**gltB – Archaeal glutamate synthase in Methanococcus maripaludis**

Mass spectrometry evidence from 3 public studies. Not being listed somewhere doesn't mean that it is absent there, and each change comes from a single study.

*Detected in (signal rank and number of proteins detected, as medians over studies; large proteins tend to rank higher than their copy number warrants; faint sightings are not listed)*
cultured cells  no. 85 of 730 (3 studies, 70 to 220)
cultured cells (Methanococcus maripaludis with Desulfovibrio vulgaris)  no. 580 of 3000 (1 study)

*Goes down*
HR2 coculture sample 300 vs ancestral coculture — syntrophic coculture of Methanococcus maripaludis and Desulfovibrio vulgaris — 3.1x (n=5)
HR2 coculture sample 1000 vs ancestral coculture — syntrophic coculture of Methanococcus maripaludis and Desulfovibrio vulgaris — 4.8x (n=5)